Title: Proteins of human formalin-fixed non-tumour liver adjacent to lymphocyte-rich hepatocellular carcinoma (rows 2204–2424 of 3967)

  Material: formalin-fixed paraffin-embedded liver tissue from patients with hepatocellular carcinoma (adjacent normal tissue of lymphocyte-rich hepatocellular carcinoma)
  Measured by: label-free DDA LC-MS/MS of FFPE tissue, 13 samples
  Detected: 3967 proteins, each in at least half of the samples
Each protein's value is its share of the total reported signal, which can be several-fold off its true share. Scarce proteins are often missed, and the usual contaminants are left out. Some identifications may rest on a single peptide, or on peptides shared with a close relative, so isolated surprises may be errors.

Gene	Protein name	Amount (ppm)	Seen in
STMN1	Stathmin	11	13/13
C11orf68	UPF0696 protein C11orf68	11	13/13
TIMM50	Mitochondrial import inner membrane translocase subunit TIM50	11	13/13
HSD17B7	3-keto-steroid reductase/17-beta-hydroxysteroid dehydrogenase 7	11	13/13
ACBD3	Golgi resident protein GCP60	11	13/13
ATP6V1H	V-type proton ATPase subunit H	11	13/13
CYP2J2	Cytochrome P450 2J2	11	13/13
NDUFA5	NADH dehydrogenase [ubiquinone] 1 alpha subcomplex subunit 5	11	13/13
DNAJC3	DnaJ homolog subfamily C member 3	11	13/13
LIPC	Hepatic triacylglycerol lipase	11	13/13
PTGFRN	Prostaglandin F2 receptor negative regulator	11	13/13
RHOG	Rho-related GTP-binding protein RhoG	11	13/13
FAM114A1	Protein NOXP20	11	13/13
NUBP2	Cytosolic Fe-S cluster assembly factor NUBP2	11	13/13
DRG2	Developmentally-regulated GTP-binding protein 2	11	13/13
LAMA4	Laminin subunit alpha-4	11	13/13
F11R	Junctional adhesion molecule A	11	13/13
ELP3	Elongator complex protein 3	10	13/13
CREBRF	CREB3 regulatory factor	10	13/13
CAV1	Caveolin-1	10	12/13
ABCC6	ATP-binding cassette sub-family C member 6	10	13/13
SH3BP1	SH3 domain-binding protein 1	10	13/13
EXOSC8	Exosome complex component RRP43	10	12/13
ANXA13	Annexin A13	10	13/13
LUC7L3	Luc7-like protein 3	10	13/13
AASDHPPT	L-aminoadipate-semialdehyde dehydrogenase-phosphopantetheinyl transferase	10	13/13
RNASET2	Ribonuclease T2	10	13/13
AFG3L2	Mitochondrial inner membrane m-AAA protease component AFG3L2	10	13/13
DBNL	Drebrin-like protein	10	13/13
TRIR	Telomerase RNA component interacting RNase	10	13/13
PLXNB2	Plexin-B2	10	13/13
CLINT1	Clathrin interactor 1	10	13/13
ABCB11	Bile salt export pump	10	13/13
CHD4	Chromodomain-helicase-DNA-binding protein 4	10	13/13
LSM3	U6 snRNA-associated Sm-like protein LSm3	10	13/13
SMC3	Structural maintenance of chromosomes protein 3	10	13/13
PRF1	Perforin-1	10	13/13
AARS2	Alanine--tRNA ligase, mitochondrial	10	13/13
PPP2R5A	Serine/threonine-protein phosphatase 2A 56 kDa regulatory subunit alpha isoform	10	13/13
ENGASE	Cytosolic endo-beta-N-acetylglucosaminidase	10	13/13
NCCRP1	F-box only protein 50	10	13/13
CTPS1	CTP synthase 1	10	13/13
RABGGTA	Geranylgeranyl transferase type-2 subunit alpha	10	13/13
ITIH3	Inter-alpha-trypsin inhibitor heavy chain H3	10	13/13
PNPT1	Polyribonucleotide nucleotidyltransferase 1, mitochondrial	9.9	13/13
C8orf82	UPF0598 protein C8orf82	9.9	13/13
LSR	Lipolysis-stimulated lipoprotein receptor	9.9	13/13
EIF2AK2	Interferon-induced, double-stranded RNA-activated protein kinase	9.9	13/13
NHLRC2	NHL repeat-containing protein 2	9.8	13/13
C1S	Complement C1s subcomponent	9.8	13/13
MESD	LRP chaperone MESD	9.8	13/13
SELENOH	Selenoprotein H	9.8	13/13
PEX14	Peroxisomal membrane protein PEX14	9.8	13/13
MRPS26	Small ribosomal subunit protein mS26	9.8	13/13
SEH1L	Nucleoporin SEH1	9.8	13/13
ANK1	Ankyrin-1	9.8	13/13
EXOSC4	Exosome complex component RRP41	9.7	13/13
GNL1	Guanine nucleotide-binding protein-like 1	9.7	13/13
GSTT2	Glutathione S-transferase theta-2	9.7	13/13
IFT27	Intraflagellar transport protein 27 homolog	9.7	13/13
LIPA	Lysosomal acid lipase/cholesteryl ester hydrolase	9.7	13/13
SNAP23	Synaptosomal-associated protein 23	9.7	12/13
LAGE3	EKC/KEOPS complex subunit LAGE3	9.6	13/13
PRPF6	Pre-mRNA-processing factor 6	9.6	13/13
LARP1	La-related protein 1	9.6	13/13
PSMF1	Proteasome inhibitor PI31 subunit	9.6	13/13
SNX27	Sorting nexin-27	9.6	13/13
COTL1	Coactosin-like protein	9.6	13/13
SH3BGRL3	SH3 domain-binding glutamic acid-rich-like protein 3	9.6	13/13
PLEK	Pleckstrin	9.5	13/13
APOA4	Apolipoprotein A-IV	9.5	13/13
MRPL41	Large ribosomal subunit protein mL41	9.5	13/13
TPRKB	EKC/KEOPS complex subunit TPRKB	9.5	13/13
NSDHL	Sterol-4-alpha-carboxylate 3-dehydrogenase, decarboxylating	9.5	13/13
GYG1	Glycogenin-1	9.5	13/13
P4HA1	Prolyl 4-hydroxylase subunit alpha-1	9.5	13/13
PPP5C	Serine/threonine-protein phosphatase 5	9.5	13/13
MRPL11	Large ribosomal subunit protein uL11m	9.5	13/13
SPG21	Maspardin	9.5	13/13
LPGAT1	Acyl-CoA:lysophosphatidylglycerol acyltransferase 1	9.5	13/13
GCHFR	GTP cyclohydrolase 1 feedback regulatory protein	9.4	13/13
WDR13	WD repeat-containing protein 13	9.4	13/13
DCTN2	Dynactin subunit 2	9.4	13/13
UFSP2	Ufm1-specific protease 2	9.4	13/13
GPS1	COP9 signalosome complex subunit 1	9.4	13/13
HIGD1A	HIG1 domain family member 1A, mitochondrial	9.4	13/13
MTAP	S-methyl-5'-thioadenosine phosphorylase	9.4	13/13
TIMM29	Mitochondrial import inner membrane translocase subunit Tim29	9.4	13/13
OXA1L	Mitochondrial inner membrane protein OXA1L	9.4	13/13
EIF3M	Eukaryotic translation initiation factor 3 subunit M	9.4	13/13
MRPS22	Small ribosomal subunit protein mS22	9.3	13/13
SCAMP2	Secretory carrier-associated membrane protein 2	9.3	13/13
SCRIB	Protein scribble homolog	9.3	13/13
GOLPH3L	Golgi phosphoprotein 3-like	9.3	13/13
UQCRQ	Cytochrome b-c1 complex subunit 8	9.3	13/13
TIMM8A	Mitochondrial import inner membrane translocase subunit Tim8 A	9.3	13/13
ARFIP1	Arfaptin-1	9.3	12/13
MTX1	Metaxin-1	9.3	13/13
PHPT1	14 kDa phosphohistidine phosphatase	9.3	13/13
C1QB	Complement C1q subcomponent subunit B	9.3	12/13
MAL2	Protein MAL2	9.3	13/13
NAA50	N-alpha-acetyltransferase 50	9.3	13/13
SH3GLB1	Endophilin-B1	9.2	13/13
USP39	Ubiquitin carboxyl-terminal hydrolase 39	9.2	13/13
SORBS3	Vinexin	9.2	13/13
CYP4V2	Cytochrome P450 4V2	9.2	13/13
CHMP6	Charged multivesicular body protein 6	9.2	13/13
EIF3I	Eukaryotic translation initiation factor 3 subunit I	9.2	13/13
MAPK3	Mitogen-activated protein kinase 3	9.2	13/13
RAB22A	Ras-related protein Rab-22A	9.2	13/13
MRPL49	Large ribosomal subunit protein mL49	9.2	13/13
ARSA	Arylsulfatase A	9.1	13/13
CASP3	Caspase-3	9.1	13/13
AUP1	Lipid droplet-regulating VLDL assembly factor AUP1	9.1	13/13
STAT6	Signal transducer and activator of transcription 6	9.1	13/13
PDLIM7	PDZ and LIM domain protein 7	9	13/13
CA5A	Carbonic anhydrase 5A, mitochondrial	9	13/13
IGKV2D-24	Probable non-functional immunoglobulin kappa variable 2D-24	9	13/13
AZGP1	Zinc-alpha-2-glycoprotein	9	13/13
MINDY1	Ubiquitin carboxyl-terminal hydrolase MINDY-1	9	10/13
DSG2	Desmoglein-2	9	13/13
TP53I3	Quinone oxidoreductase PIG3	9	13/13
MCM3	DNA replication licensing factor MCM3	9	13/13
KANK2	KN motif and ankyrin repeat domain-containing protein 2	9	13/13
MRPL48	Large ribosomal subunit protein mL48	9	13/13
FAM98A	Protein FAM98A	9	13/13
GIMAP8	GTPase IMAP family member 8	9	13/13
COBLL1	Cordon-bleu protein-like 1	8.9	13/13
DDX19B	ATP-dependent RNA helicase DDX19B	8.9	13/13
LSM14A	Protein LSM14 homolog A	8.9	13/13
CCDC22	Coiled-coil domain-containing protein 22	8.9	13/13
RHOC	Rho-related GTP-binding protein RhoC	8.9	13/13
PDZD11	PDZ domain-containing protein 11	8.9	13/13
VBP1	Prefoldin subunit 3	8.9	13/13
EIF2A	Eukaryotic translation initiation factor 2A	8.9	13/13
AGPAT3	1-acyl-sn-glycerol-3-phosphate acyltransferase gamma	8.9	11/13
CTSH	Pro-cathepsin H	8.9	13/13
RAB8B	Ras-related protein Rab-8B	8.9	13/13
LGALS9	Galectin-9	8.9	13/13
HSPBP1	Hsp70-binding protein 1	8.8	13/13
PDCD5	Programmed cell death protein 5	8.8	13/13
CUTC	Copper homeostasis protein cutC homolog	8.8	13/13
FBXO22	F-box only protein 22	8.8	13/13
GNG2	Guanine nucleotide-binding protein G(I)/G(S)/G(O) subunit gamma-2	8.7	11/13
SEC23B	Protein transport protein Sec23B	8.7	13/13
TIPRL	TIP41-like protein	8.7	13/13
CTSL	Procathepsin L	8.7	13/13
EFR3A	Protein EFR3 homolog A	8.7	13/13
MBLAC2	Acyl-coenzyme A thioesterase MBLAC2	8.7	13/13
SNTB2	Beta-2-syntrophin	8.7	13/13
PDCD10	Programmed cell death protein 10	8.7	13/13
FOLR2	Folate receptor beta	8.7	13/13
SERPINB8	Serpin B8	8.7	13/13
PPP3CB	Serine/threonine-protein phosphatase 2B catalytic subunit beta isoform	8.6	13/13
FLAD1	FAD synthase	8.6	13/13
ATAD1	Outer mitochondrial transmembrane helix translocase	8.6	13/13
NXF1	Nuclear RNA export factor 1	8.6	11/13
UNG	Uracil-DNA glycosylase	8.6	13/13
ALPL	Alkaline phosphatase, tissue-nonspecific isozyme	8.6	13/13
MZB1	Marginal zone B- and B1-cell-specific protein	8.6	13/13
CFHR5	Complement factor H-related protein 5	8.6	12/13
L3HYPDH	Trans-3-hydroxy-L-proline dehydratase	8.6	13/13
TBC1D15	TBC1 domain family member 15	8.5	13/13
SDS	L-serine dehydratase/L-threonine deaminase	8.5	13/13
MAGT1	Dolichyl-diphosphooligosaccharide--protein glycosyltransferase subunit MAGT1	8.5	12/13
FHIT	Bis(5'-adenosyl)-triphosphatase	8.5	13/13
SIAE	Sialate O-acetylesterase	8.5	13/13
ALCAM	CD166 antigen	8.5	13/13
C5	Complement C5	8.5	13/13
PTGIS	Prostacyclin synthase	8.5	13/13
SKP1	S-phase kinase-associated protein 1	8.5	13/13
KDSR	3-ketodihydrosphingosine reductase	8.4	13/13
ENOSF1	Mitochondrial enolase superfamily member 1	8.4	13/13
PAXX	Protein PAXX	8.4	13/13
LPP	Lipoma-preferred partner	8.4	13/13
PLS1	Plastin-1	8.4	13/13
TMEM135	Transmembrane protein 135	8.4	11/13
MRPL28	Large ribosomal subunit protein bL28m	8.3	11/13
COX7A2L	Cytochrome c oxidase subunit 7A2-like, mitochondrial	8.3	13/13
PKN1	Serine/threonine-protein kinase N1	8.3	13/13
ARFGEF1	Brefeldin A-inhibited guanine nucleotide-exchange protein 1	8.3	13/13
THBS2	Thrombospondin-2	8.3	13/13
PSMG2	Proteasome assembly chaperone 2	8.3	13/13
BRD4	Bromodomain-containing protein 4	8.3	13/13
FABP5	Fatty acid-binding protein 5	8.3	13/13
NCEH1	Neutral cholesterol ester hydrolase 1	8.3	13/13
SULT1A4	Sulfotransferase 1A4	8.3	13/13
CYGB	Cytoglobin	8.3	13/13
NEDD8	Ubiquitin-like protein NEDD8	8.2	13/13
IFITM3	Interferon-induced transmembrane protein 3	8.2	13/13
PTPRF	Receptor-type tyrosine-protein phosphatase F	8.2	13/13
IPO5	Importin-5	8.2	12/13
ATG7	Ubiquitin-like modifier-activating enzyme ATG7	8.2	13/13
RDH5	Retinol dehydrogenase 5	8.2	13/13
APIP	Methylthioribulose-1-phosphate dehydratase	8.2	13/13
UFM1	Ubiquitin-fold modifier 1	8.2	13/13
SCAMP4	Secretory carrier-associated membrane protein 4	8.2	13/13
IMP4	U3 small nucleolar ribonucleoprotein protein IMP4	8.2	13/13
ECPAS	Proteasome adapter and scaffold protein ECM29	8.2	13/13
MARCKS	Myristoylated alanine-rich C-kinase substrate	8.1	13/13
UCK1	Uridine-cytidine kinase 1	8.1	13/13
YARS2	Tyrosine--tRNA ligase, mitochondrial	8.1	13/13
ARSB	Arylsulfatase B	8.1	13/13
TOP2B	DNA topoisomerase 2-beta	8.1	13/13
ADAM10	Disintegrin and metalloproteinase domain-containing protein 10	8.1	13/13
STX7	Syntaxin-7	8	13/13
EPN1	Epsin-1	8	13/13
PPIL3	Peptidyl-prolyl cis-trans isomerase-like 3	8	13/13
IYD	Iodotyrosine deiodinase 1	8	13/13
SMPDL3A	Cyclic GMP-AMP phosphodiesterase SMPDL3A	8	10/13
CARS2	Probable cysteine--tRNA ligase, mitochondrial	8	13/13
VAMP2	Vesicle-associated membrane protein 2	8	13/13
OGFR	Opioid growth factor receptor	8	13/13
LAMB1	Laminin subunit beta-1	8	13/13
NOP2	28S rRNA (cytosine(4447)-C(5))-methyltransferase	7.9	13/13
HMBS	Porphobilinogen deaminase	7.9	13/13
EMC8	ER membrane protein complex subunit 8	7.9	11/13
GEMIN5	Gem-associated protein 5	7.9	11/13
WNK1	Serine/threonine-protein kinase WNK1	7.9	13/13
MAP2K2	Dual specificity mitogen-activated protein kinase kinase 2	7.9	12/13
GIPC1	PDZ domain-containing protein GIPC1	7.9	13/13